Title: Clostridioides difficile UPF0145 protein CD630_17110 (CD630_17110) [Q186R7]

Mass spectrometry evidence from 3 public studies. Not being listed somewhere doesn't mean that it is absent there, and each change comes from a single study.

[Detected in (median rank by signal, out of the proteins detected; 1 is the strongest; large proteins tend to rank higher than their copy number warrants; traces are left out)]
• cultured cells	no. 320 of 1600 (3 studies, 220 to 420)
• cultured cells (Clostridioides difficile with Agathobacter rectalis)	no. 360 of 1700 (1 study)

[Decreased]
• Clostridioides difficile 630 grown anaerobically in mGAM medium | co-culture with Agathobacter rectalis vs mono-culture | 1.8x (n=4)